ndpk1 (Nucleoside diphosphate kinase 1) in Zea mays [B4FK49]

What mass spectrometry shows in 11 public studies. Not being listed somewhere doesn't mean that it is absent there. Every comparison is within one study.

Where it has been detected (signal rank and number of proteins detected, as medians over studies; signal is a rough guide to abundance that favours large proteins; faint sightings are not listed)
- root (Zea mays with Herbaspirillum seropedicae)  no. 98 of 1000 (1 study)
- root  no. 160 of 1600 (4 studies, 22 to 210)
- leaf  no. 160 of 1400 (2 studies, 76 to 250)
- leaf (Zea mays with Bipolaris maydis)  no. 160 of 680 (1 study)
- embryo  no. 830 of 1400 (1 study)

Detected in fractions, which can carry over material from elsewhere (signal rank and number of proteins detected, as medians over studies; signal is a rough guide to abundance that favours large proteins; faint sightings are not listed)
- root apoplast, apoplastic fluid  no. 24 of 1200 (1 study)
- root, soluble fraction  no. 35 of 1100 (1 study)
- leaf, depleted of abundant proteins  no. 140 of 2100 (1 study)

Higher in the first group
- mature zygotic embryos of maize Tuxpeño VS-535 vs immature zygotic embryos of maize Tuxpeño VS-535; mature embryo vs immature embryo: 1.9× (n=3)